## VACWR175 (Protein A49R) in Vaccinia virus

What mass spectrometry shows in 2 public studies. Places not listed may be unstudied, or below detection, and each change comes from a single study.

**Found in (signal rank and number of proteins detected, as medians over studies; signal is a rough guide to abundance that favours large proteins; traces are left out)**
HFFF-TERT fibroblasts (Homo sapiens with Vaccinia virus); rank 2000 of 7200 (1 study)

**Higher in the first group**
vaccinia virus 8 h vs 18 h mock — human HFFF-TERT fibroblasts — 15× (n=3)
vaccinia virus 12 h vs 18 h mock — human HFFF-TERT fibroblasts — 20× (n=3)
vaccinia virus 18 h vs 18 h mock — human HFFF-TERT fibroblasts — 24× (n=3)
vvDD-IL15 vaccinia virus infection vs mock — human PANC-1 pancreatic carcinoma cells — 6× (n=4)
vvDD-IL2 vaccinia virus infection vs mock — human PANC-1 pancreatic carcinoma cells — 4.6× (n=4)

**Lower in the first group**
MG132 (from 2 h after infection) vs no MG132, in vaccinia virus infection at 12 h — human HFFF-TERT fibroblasts — 2.3× (n=3)